Protein content of wild-type male mouse atria (rows 1–210 of 1681)

Atria were dissected from adult male wild-type mice, the control group in a study of mice carrying an obscurin deletion that removes the Ig58/59 domains. Obscurin is a giant sarcomeric protein at the Z-disk and M-band. Its Ig58/59 module binds titin and phospholamban, and losing it leads to atrial fibrillation and atrial enlargement with age. The tissue was homogenized whole and its proteins measured without enrichment.

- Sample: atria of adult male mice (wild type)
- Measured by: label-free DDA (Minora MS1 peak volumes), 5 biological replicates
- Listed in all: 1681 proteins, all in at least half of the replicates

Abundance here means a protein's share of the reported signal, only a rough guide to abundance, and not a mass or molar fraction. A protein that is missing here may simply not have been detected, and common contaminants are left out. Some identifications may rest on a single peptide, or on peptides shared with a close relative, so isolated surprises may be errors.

{"gene": "Myh6", "protein_name": "Myosin-6", "abundance (ppm)": 230000}
{"gene": "Ttn", "protein_name": "Titin", "abundance (ppm)": 47000}
{"gene": "Atp5f1b", "protein_name": "ATP synthase F(1) complex catalytic subunit beta, mitochondrial", "abundance (ppm)": 31000}
{"gene": "Alb", "protein_name": "Albumin", "abundance (ppm)": 27000}
{"gene": "Atp2a2", "protein_name": "Sarcoplasmic/endoplasmic reticulum calcium ATPase 2", "abundance (ppm)": 25000}
{"gene": "Atp5f1a", "protein_name": "ATP synthase F(1) complex subunit alpha, mitochondrial", "abundance (ppm)": 20000}
{"gene": "Myl7", "protein_name": "Myosin regulatory light chain 2, atrial isoform", "abundance (ppm)": 20000}
{"gene": "Slc25a4", "protein_name": "ADP/ATP translocase 1", "abundance (ppm)": 19000}
{"gene": "Aco2", "protein_name": "Aconitate hydratase, mitochondrial", "abundance (ppm)": 13000}
{"gene": "Mdh2", "protein_name": "Malate dehydrogenase, mitochondrial", "abundance (ppm)": 12000}
{"gene": "Tpm1", "protein_name": "Tropomyosin alpha-1 chain", "abundance (ppm)": 12000}
{"gene": "Gapdh", "protein_name": "Glyceraldehyde-3-phosphate dehydrogenase", "abundance (ppm)": 11000}
{"gene": "Actn2", "protein_name": "Alpha-actinin-2", "abundance (ppm)": 10000}
{"gene": "Mdh1", "protein_name": "Malate dehydrogenase, cytoplasmic", "abundance (ppm)": 7600}
{"gene": "Des", "protein_name": "Desmin", "abundance (ppm)": 7100}
{"gene": "Aldoa", "protein_name": "Fructose-bisphosphate aldolase A", "abundance (ppm)": 6500}
{"gene": "Synpo2l", "protein_name": "Synaptopodin 2-like protein", "abundance (ppm)": 6300}
{"gene": "Fabp3", "protein_name": "Fatty acid-binding protein, heart", "abundance (ppm)": 5900}
{"gene": "Idh2", "protein_name": "Isocitrate dehydrogenase [NADP], mitochondrial", "abundance (ppm)": 5700}
{"gene": "Acaa2", "protein_name": "3-ketoacyl-CoA thiolase, mitochondrial", "abundance (ppm)": 5700}
{"gene": "Pdhb", "protein_name": "Pyruvate dehydrogenase E1 component subunit beta, mitochondrial", "abundance (ppm)": 5700}
{"gene": "Mybpc3", "protein_name": "Myosin-binding protein C, cardiac-type", "abundance (ppm)": 5600}
{"gene": "H4c1", "protein_name": "Histone H4", "abundance (ppm)": 5500}
{"gene": "Tnnt2", "protein_name": "Troponin T, cardiac muscle", "abundance (ppm)": 5300}
{"gene": "Actb", "protein_name": "Actin, cytoplasmic 1", "abundance (ppm)": 5100}
{"gene": "Vim", "protein_name": "Vimentin", "abundance (ppm)": 5100}
{"gene": "Got2", "protein_name": "Aspartate aminotransferase, mitochondrial", "abundance (ppm)": 4900}
{"gene": "Hbb-bs", "protein_name": "Beta-globin", "abundance (ppm)": 4900}
{"gene": "Vdac1", "protein_name": "Non-selective voltage-gated ion channel VDAC1", "abundance (ppm)": 4700}
{"gene": "Hadha", "protein_name": "Trifunctional enzyme subunit alpha, mitochondrial", "abundance (ppm)": 4600}
{"gene": "Mb", "protein_name": "Myoglobin", "abundance (ppm)": 4500}
{"gene": "Eno3", "protein_name": "Beta-enolase", "abundance (ppm)": 4400}
{"gene": "Acadl", "protein_name": "Long-chain-specific acyl-CoA dehydrogenase, mitochondrial", "abundance (ppm)": 4200}
{"gene": "Myom2", "protein_name": "Myomesin 2", "abundance (ppm)": 4200}
{"gene": "Pygm", "protein_name": "Glycogen phosphorylase, muscle form", "abundance (ppm)": 4100}
{"gene": "Gm20425", "protein_name": "Predicted gene 20425", "abundance (ppm)": 4100}
{"gene": "Ckm", "protein_name": "Creatine kinase M-type", "abundance (ppm)": 4000}
{"gene": "Tpi1", "protein_name": "Triosephosphate isomerase", "abundance (ppm)": 4000}
{"gene": "Slc25a3", "protein_name": "MCG10343, isoform CRA_b", "abundance (ppm)": 3800}
{"gene": "Got1", "protein_name": "Aspartate aminotransferase, cytoplasmic", "abundance (ppm)": 3700}
{"gene": "Uqcrc2", "protein_name": "Cytochrome b-c1 complex subunit 2, mitochondrial", "abundance (ppm)": 3600}
{"gene": "Srl", "protein_name": "Sarcalumenin", "abundance (ppm)": 3600}
{"gene": "Myl4", "protein_name": "Myosin light chain 4", "abundance (ppm)": 3500}
{"gene": "Ldhb", "protein_name": "L-lactate dehydrogenase B chain", "abundance (ppm)": 3500}
{"gene": "Cs", "protein_name": "Citrate synthase, mitochondrial", "abundance (ppm)": 3400}
{"gene": "Pkm", "protein_name": "Pyruvate kinase PKM", "abundance (ppm)": 3300}
{"gene": "Hist1h2bq", "protein_name": "Histone H2B", "abundance (ppm)": 3300}
{"gene": "H2az1", "protein_name": "Histone H2A.Z", "abundance (ppm)": 3300}
{"gene": "Ogdh", "protein_name": "2-oxoglutarate dehydrogenase complex component E1", "abundance (ppm)": 3300}
{"gene": "Sdha", "protein_name": "Succinate dehydrogenase [ubiquinone] flavoprotein subunit, mitochondrial", "abundance (ppm)": 3200}
{"gene": "Etfa", "protein_name": "Electron transfer flavoprotein subunit alpha, mitochondrial", "abundance (ppm)": 3200}
{"gene": "Ckmt2", "protein_name": "Creatine kinase S-type, mitochondrial", "abundance (ppm)": 3000}
{"gene": "Tubb4b", "protein_name": "Tubulin beta-4B chain", "abundance (ppm)": 3000}
{"gene": "Hspa8", "protein_name": "Heat shock cognate 71 kDa protein", "abundance (ppm)": 2900}
{"gene": "Selenbp1", "protein_name": "Methanethiol oxidase", "abundance (ppm)": 2900}
{"gene": "Atp5po", "protein_name": "ATP synthase peripheral stalk subunit OSCP, mitochondrial", "abundance (ppm)": 2900}
{"gene": "Ndufs1", "protein_name": "NADH-ubiquinone oxidoreductase 75 kDa subunit, mitochondrial", "abundance (ppm)": 2800}
{"gene": "Etfb", "protein_name": "Electron transfer flavoprotein subunit beta", "abundance (ppm)": 2700}
{"gene": "Hadhb", "protein_name": "Trifunctional enzyme subunit beta, mitochondrial", "abundance (ppm)": 2600}
{"gene": "Sptan1", "protein_name": "Spectrin alpha chain, non-erythrocytic 1", "abundance (ppm)": 2600}
{"gene": "Tnni3", "protein_name": "Troponin I, cardiac muscle", "abundance (ppm)": 2500}
{"gene": "Pgam2", "protein_name": "Phosphoglycerate mutase 2", "abundance (ppm)": 2500}
{"gene": "Hsp90ab1", "protein_name": "Heat shock protein HSP 90-beta", "abundance (ppm)": 2500}
{"gene": "Pdha1", "protein_name": "Pyruvate dehydrogenase E1 component subunit alpha, somatic form, mitochondrial", "abundance (ppm)": 2400}
{"gene": "Cox4i1", "protein_name": "Cytochrome c oxidase subunit 4 isoform 1, mitochondrial", "abundance (ppm)": 2400}
{"gene": "Serpina1a", "protein_name": "Alpha-1-antitrypsin 1-1", "abundance (ppm)": 2400}
{"gene": "Eef1a2", "protein_name": "Elongation factor 1-alpha 2", "abundance (ppm)": 2300}
{"gene": "Myom1", "protein_name": "Myomesin-1", "abundance (ppm)": 2300}
{"gene": "Gpi", "protein_name": "Glucose-6-phosphate isomerase", "abundance (ppm)": 2300}
{"gene": "Pgk1", "protein_name": "Phosphoglycerate kinase 1", "abundance (ppm)": 2200}
{"gene": "Atp5c1", "protein_name": "ATP synthase subunit gamma", "abundance (ppm)": 2100}
{"gene": "Atp5pb", "protein_name": "ATP synthase peripheral stalk subunit b, mitochondrial", "abundance (ppm)": 2000}
{"gene": "Uqcrc1", "protein_name": "Cytochrome b-c1 complex subunit 1, mitochondrial", "abundance (ppm)": 2000}
{"gene": "Fh", "protein_name": "Fumarate hydratase, mitochondrial", "abundance (ppm)": 2000}
{"gene": "Aldh2", "protein_name": "Aldehyde dehydrogenase, mitochondrial", "abundance (ppm)": 1900}
{"gene": "Col1a1", "protein_name": "Collagen alpha-1(I) chain", "abundance (ppm)": 1900}
{"gene": "Nppa", "protein_name": "Natriuretic peptides A", "abundance (ppm)": 1800}
{"gene": "Col6a3", "protein_name": "Collagen, type VI, alpha 3", "abundance (ppm)": 1800}
{"gene": "Acadvl", "protein_name": "Very long-chain specific acyl-CoA dehydrogenase, mitochondrial", "abundance (ppm)": 1800}
{"gene": "Ak1", "protein_name": "Adenylate kinase isoenzyme 1", "abundance (ppm)": 1800}
{"gene": "Ryr2", "protein_name": "Ryanodine receptor 2", "abundance (ppm)": 1800}
{"gene": "Hspg2", "protein_name": "Basement membrane-specific heparan sulfate proteoglycan core protein", "abundance (ppm)": 1700}
{"gene": "Ldb3", "protein_name": "LIM domain-binding protein 3", "abundance (ppm)": 1700}
{"gene": "Mtco2", "protein_name": "Cytochrome c oxidase subunit 2", "abundance (ppm)": 1700}
{"gene": "Cycs", "protein_name": "Cytochrome c, somatic", "abundance (ppm)": 1700}
{"gene": "Acat1", "protein_name": "Acetyl-CoA acetyltransferase, mitochondrial", "abundance (ppm)": 1700}
{"gene": "Idh3b", "protein_name": "Isocitrate dehydrogenase", "abundance (ppm)": 1700}
{"gene": "Serpina3k", "protein_name": "Serine (or cysteine) peptidase inhibitor, clade A, member 3K", "abundance (ppm)": 1700}
{"gene": "Idh3a", "protein_name": "Isocitrate dehydrogenase", "abundance (ppm)": 1700}
{"gene": "Hspd1", "protein_name": "60 kDa heat shock protein, mitochondrial", "abundance (ppm)": 1600}
{"gene": "Atp1a1", "protein_name": "Sodium/potassium-transporting ATPase subunit alpha-1", "abundance (ppm)": 1600}
{"gene": "Gm20390", "protein_name": "Nucleoside diphosphate kinase", "abundance (ppm)": 1600}
{"gene": "Pygb", "protein_name": "Glycogen phosphorylase, brain form", "abundance (ppm)": 1500}
{"gene": "Tuba1a", "protein_name": "Tubulin alpha-1A chain", "abundance (ppm)": 1500}
{"gene": "Vdac2", "protein_name": "Non-selective voltage-gated ion channel VDAC2", "abundance (ppm)": 1500}
{"gene": "Ndufs2", "protein_name": "NADH dehydrogenase [ubiquinone] iron-sulfur protein 2, mitochondrial", "abundance (ppm)": 1500}
{"gene": "Hba-a1", "protein_name": "Alpha globin 1", "abundance (ppm)": 1500}
{"gene": "Cryab", "protein_name": "Alpha-crystallin B chain", "abundance (ppm)": 1400}
{"gene": "Dlat", "protein_name": "Dihydrolipoyllysine-residue acetyltransferase component of pyruvate dehydrogenase complex, mitochondrial", "abundance (ppm)": 1400}
{"gene": "Csrp3", "protein_name": "Cysteine and glycine-rich protein 3", "abundance (ppm)": 1400}
{"gene": "Acsl1", "protein_name": "Long-chain-fatty-acid--CoA ligase 1", "abundance (ppm)": 1400}
{"gene": "Akr1b1", "protein_name": "Aldo-keto reductase family 1 member B1", "abundance (ppm)": 1400}
{"gene": "Gatd3", "protein_name": "Glutamine amidotransferase-like class 1 domain-containing protein 3, mitochondrial", "abundance (ppm)": 1400}
{"gene": "Acadm", "protein_name": "Medium-chain specific acyl-CoA dehydrogenase, mitochondrial", "abundance (ppm)": 1400}
{"gene": "Vcl", "protein_name": "Vinculin", "abundance (ppm)": 1400}
{"gene": "Gstm1", "protein_name": "Glutathione S-transferase Mu 1", "abundance (ppm)": 1300}
{"gene": "Pfkm", "protein_name": "ATP-dependent 6-phosphofructokinase, muscle type", "abundance (ppm)": 1300}
{"gene": "Pam", "protein_name": "Peptidyl-glycine alpha-amidating monooxygenase", "abundance (ppm)": 1300}
{"gene": "Gstm2", "protein_name": "Glutathione S-transferase Mu 2", "abundance (ppm)": 1300}
{"gene": "H1-4", "protein_name": "Histone H1.4", "abundance (ppm)": 1300}
{"gene": "Ldha", "protein_name": "L-lactate dehydrogenase", "abundance (ppm)": 1200}
{"gene": "Dld", "protein_name": "Dihydrolipoyl dehydrogenase, mitochondrial", "abundance (ppm)": 1200}
{"gene": "Immt", "protein_name": "MICOS complex subunit MIC60", "abundance (ppm)": 1200}
{"gene": "Echs1", "protein_name": "Enoyl-CoA hydratase, mitochondrial", "abundance (ppm)": 1200}
{"gene": "Ehd4", "protein_name": "EH domain-containing protein 4", "abundance (ppm)": 1200}
{"gene": "Fbn1", "protein_name": "Fibrillin-1", "abundance (ppm)": 1200}
{"gene": "Dlst", "protein_name": "Dihydrolipoyllysine-residue succinyltransferase component of 2-oxoglutarate dehydrogenase complex, mitochondrial", "abundance (ppm)": 1100}
{"gene": "Idh3g", "protein_name": "Isocitrate dehydrogenase [NAD] subunit gamma 1, mitochondrial", "abundance (ppm)": 1100}
{"gene": "Sucla2", "protein_name": "Succinate--CoA ligase [ADP-forming] subunit beta, mitochondrial", "abundance (ppm)": 1100}
{"gene": "Ndufa9", "protein_name": "NADH dehydrogenase [ubiquinone] 1 alpha subcomplex subunit 9, mitochondrial", "abundance (ppm)": 1100}
{"gene": "Slc25a12", "protein_name": "Electrogenic aspartate/glutamate antiporter SLC25A12, mitochondrial", "abundance (ppm)": 1100}
{"gene": "Hspa9", "protein_name": "Stress-70 protein, mitochondrial", "abundance (ppm)": 1100}
{"gene": "Sptbn1", "protein_name": "Spectrin beta chain, non-erythrocytic 1", "abundance (ppm)": 1000}
{"gene": "Etfdh", "protein_name": "Electron transfer flavoprotein-ubiquinone oxidoreductase, mitochondrial", "abundance (ppm)": 1000}
{"gene": "Cpt1b", "protein_name": "Carnitine O-palmitoyltransferase 1, muscle isoform", "abundance (ppm)": 1000}
{"gene": "Ndufv1", "protein_name": "NADH dehydrogenase [ubiquinone] flavoprotein 1, mitochondrial", "abundance (ppm)": 1000}
{"gene": "Prdx6", "protein_name": "Peroxiredoxin-6", "abundance (ppm)": 1000}
{"gene": "H2ac13", "protein_name": "Histone H2A type 1-I", "abundance (ppm)": 1000}
{"gene": "Eno1", "protein_name": "Alpha-enolase", "abundance (ppm)": 990}
{"gene": "Flnc", "protein_name": "Filamin-C", "abundance (ppm)": 990}
{"gene": "Col6a1", "protein_name": "Collagen alpha-1(VI) chain", "abundance (ppm)": 970}
{"gene": "Atp5pd", "protein_name": "ATP synthase peripheral stalk subunit d, mitochondrial", "abundance (ppm)": 970}
{"gene": "Vdac3", "protein_name": "Voltage-dependent anion-selective channel protein 3", "abundance (ppm)": 950}
{"gene": "Prdx1", "protein_name": "Peroxiredoxin-1", "abundance (ppm)": 940}
{"gene": "Slc25a11", "protein_name": "Mitochondrial 2-oxoglutarate/malate carrier protein", "abundance (ppm)": 920}
{"gene": "Lama2", "protein_name": "Laminin subunit alpha-2", "abundance (ppm)": 900}
{"gene": "Pgm5", "protein_name": "Phosphoglucomutase-like protein 5", "abundance (ppm)": 880}
{"gene": "Prdx2", "protein_name": "Peroxiredoxin-2", "abundance (ppm)": 880}
{"gene": "Anxa6", "protein_name": "Annexin", "abundance (ppm)": 870}
{"gene": "Sdhb", "protein_name": "Succinate dehydrogenase [ubiquinone] iron-sulfur subunit, mitochondrial", "abundance (ppm)": 870}
{"gene": "Obscn", "protein_name": "Obscurin", "abundance (ppm)": 860}
{"gene": "Ahnak", "protein_name": "AHNAK nucleoprotein (desmoyokin)", "abundance (ppm)": 850}
{"gene": "Lmna", "protein_name": "Prelamin-A/C", "abundance (ppm)": 830}
{"gene": "Eef1a1", "protein_name": "Elongation factor 1-alpha 1", "abundance (ppm)": 830}
{"gene": "Lamc1", "protein_name": "Laminin subunit gamma-1", "abundance (ppm)": 820}
{"gene": "Dsp", "protein_name": "Desmoplakin", "abundance (ppm)": 820}
{"gene": "Cox6b1", "protein_name": "Cytochrome c oxidase subunit 6B1", "abundance (ppm)": 800}
{"gene": "Casq2", "protein_name": "Calsequestrin-2", "abundance (ppm)": 800}
{"gene": "Nebl", "protein_name": "Nebulette", "abundance (ppm)": 790}
{"gene": "Nipsnap2", "protein_name": "Glioblastoma amplified sequence", "abundance (ppm)": 780}
{"gene": "Mybphl", "protein_name": "Myosin-binding protein H-like", "abundance (ppm)": 780}
{"gene": "Atp5mf", "protein_name": "ATP synthase F(0) complex subunit f, mitochondrial", "abundance (ppm)": 770}
{"gene": "Col1a2", "protein_name": "Collagen alpha-2(I) chain", "abundance (ppm)": 770}
{"gene": "Ppia", "protein_name": "Peptidyl-prolyl cis-trans isomerase A", "abundance (ppm)": 770}
{"gene": "Myoz2", "protein_name": "Myozenin-2", "abundance (ppm)": 760}
{"gene": "Ndufa10", "protein_name": "NADH dehydrogenase [ubiquinone] 1 alpha subcomplex subunit 10, mitochondrial", "abundance (ppm)": 740}
{"gene": "Ndufs3", "protein_name": "NADH dehydrogenase [ubiquinone] iron-sulfur protein 3, mitochondrial", "abundance (ppm)": 740}
{"gene": "Prdx5", "protein_name": "Peroxiredoxin-5, mitochondrial", "abundance (ppm)": 730}
{"gene": "Gstp1", "protein_name": "Glutathione S-transferase P 1", "abundance (ppm)": 720}
{"gene": "Vcp", "protein_name": "Transitional endoplasmic reticulum ATPase", "abundance (ppm)": 720}
{"gene": "Acads", "protein_name": "Short-chain specific acyl-CoA dehydrogenase, mitochondrial", "abundance (ppm)": 720}
{"gene": "Cyc1", "protein_name": "Cytochrome c1, heme protein, mitochondrial", "abundance (ppm)": 710}
{"gene": "Sod2", "protein_name": "Superoxide dismutase [Mn], mitochondrial", "abundance (ppm)": 710}
{"gene": "C3", "protein_name": "Complement C3", "abundance (ppm)": 700}
{"gene": "Ndufa4", "protein_name": "Cytochrome c oxidase subunit NDUFA4", "abundance (ppm)": 690}
{"gene": "Kxd1", "protein_name": "KxDL motif-containing protein 1", "abundance (ppm)": 690}
{"gene": "Tgm2", "protein_name": "Protein-glutamine gamma-glutamyltransferase 2", "abundance (ppm)": 680}
{"gene": "Anxa2", "protein_name": "Annexin A2", "abundance (ppm)": 670}
{"gene": "Hpx", "protein_name": "Hemopexin", "abundance (ppm)": 670}
{"gene": "Col6a2", "protein_name": "Collagen alpha-2(VI) chain", "abundance (ppm)": 660}
{"gene": "Eef2", "protein_name": "Elongation factor 2", "abundance (ppm)": 660}
{"gene": "Ivd", "protein_name": "Isovaleryl-CoA dehydrogenase, mitochondrial", "abundance (ppm)": 640}
{"gene": "Nid1", "protein_name": "Nidogen-1", "abundance (ppm)": 640}
{"gene": "Atp5me", "protein_name": "ATP synthase F(0) complex subunit e, mitochondrial", "abundance (ppm)": 630}
{"gene": "Pgm1", "protein_name": "Phosphoglucomutase-1", "abundance (ppm)": 630}
{"gene": "Fabp4", "protein_name": "Fatty acid-binding protein, adipocyte", "abundance (ppm)": 630}
{"gene": "Hspa5", "protein_name": "Endoplasmic reticulum chaperone BiP", "abundance (ppm)": 630}
{"gene": "Dpysl2", "protein_name": "Dihydropyrimidinase-related protein 2", "abundance (ppm)": 620}
{"gene": "Tufm", "protein_name": "Elongation factor Tu, mitochondrial", "abundance (ppm)": 600}
{"gene": "Decr1", "protein_name": "2,4-dienoyl-CoA reductase [(3E)-enoyl-CoA-producing], mitochondrial", "abundance (ppm)": 600}
{"gene": "Atp5mk", "protein_name": "ATP synthase F(0) complex subunit k, mitochondrial", "abundance (ppm)": 600}
{"gene": "Slc25a5", "protein_name": "ADP/ATP translocase 2", "abundance (ppm)": 590}
{"gene": "Dcn", "protein_name": "Decorin", "abundance (ppm)": 580}
{"gene": "Ndufa12", "protein_name": "NADH dehydrogenase [ubiquinone] 1 alpha subcomplex subunit 12", "abundance (ppm)": 580}
{"gene": "Ndufs7", "protein_name": "NADH dehydrogenase [ubiquinone] iron-sulfur protein 7, mitochondrial", "abundance (ppm)": 580}
{"gene": "Serpina1d", "protein_name": "Alpha-1-antitrypsin 1-4", "abundance (ppm)": 570}
{"gene": "Cltc", "protein_name": "Clathrin heavy chain", "abundance (ppm)": 570}
{"gene": "Aldh1b1", "protein_name": "Aldehyde dehydrogenase X, mitochondrial", "abundance (ppm)": 560}
{"gene": "Agl", "protein_name": "Amylo-1,6-glucosidase, 4-alpha-glucanotransferase", "abundance (ppm)": 560}
{"gene": "Cavin1", "protein_name": "Caveolae-associated protein 1", "abundance (ppm)": 560}
{"gene": "Pzp", "protein_name": "Pregnancy zone protein", "abundance (ppm)": 560}
{"gene": "Anxa5", "protein_name": "Annexin A5", "abundance (ppm)": 540}
{"gene": "Lamb2", "protein_name": "Laminin subunit beta-2", "abundance (ppm)": 540}
{"gene": "Sod1", "protein_name": "Superoxide dismutase [Cu-Zn]", "abundance (ppm)": 540}
{"gene": "Fhl2", "protein_name": "Four and a half LIM domains protein 2", "abundance (ppm)": 540}
{"gene": "Aifm1", "protein_name": "Apoptosis-inducing factor 1, mitochondrial", "abundance (ppm)": 540}
{"gene": "Cisd1", "protein_name": "CDGSH iron-sulfur domain-containing protein 1", "abundance (ppm)": 520}
{"gene": "Tomm40", "protein_name": "Mitochondrial import receptor subunit TOM40 homolog", "abundance (ppm)": 520}
{"gene": "Dmd", "protein_name": "Dystrophin", "abundance (ppm)": 520}
{"gene": "Ndufa8", "protein_name": "NADH dehydrogenase [ubiquinone] 1 alpha subcomplex subunit 8", "abundance (ppm)": 520}
{"gene": "Oxct1", "protein_name": "Succinyl-CoA:3-ketoacid coenzyme A transferase 1, mitochondrial", "abundance (ppm)": 520}
{"gene": "Fermt2", "protein_name": "Fermitin family homolog 2", "abundance (ppm)": 510}
{"gene": "Atp5mg", "protein_name": "ATP synthase F(0) complex subunit g, mitochondrial", "abundance (ppm)": 500}
{"gene": "Aldh6a1", "protein_name": "Methylmalonate-semialdehyde/malonate-semialdehyde dehydrogenase [acylating], mitochondrial", "abundance (ppm)": 490}
{"gene": "Prdx3", "protein_name": "Thioredoxin-dependent peroxide reductase, mitochondrial", "abundance (ppm)": 490}
{"gene": "Naca", "protein_name": "Nascent polypeptide-associated complex subunit alpha, muscle-specific form", "abundance (ppm)": 490}
{"gene": "Pdlim5", "protein_name": "ENH isoform 1e", "abundance (ppm)": 490}
{"gene": "Trim72", "protein_name": "Tripartite motif-containing protein 72", "abundance (ppm)": 480}
{"gene": "Tagln2", "protein_name": "Transgelin-2", "abundance (ppm)": 470}
{"gene": "Acss1", "protein_name": "Acetyl-coenzyme A synthetase 2-like, mitochondrial", "abundance (ppm)": 470}

The list looks like atrial myocardium. Alongside cardiac myosin heavy chain (Myh6), titin and SERCA2, the atrial isoforms of myosin light chains (Myl7, Myl4) rank high, the atrial marker myosin-binding protein H-like is also detected, and mitochondrial enzymes of oxidative metabolism are plentiful. Albumin and beta-globin come from blood held in the tissue. Values are each protein's share of the total measured intensity, not absolute amounts.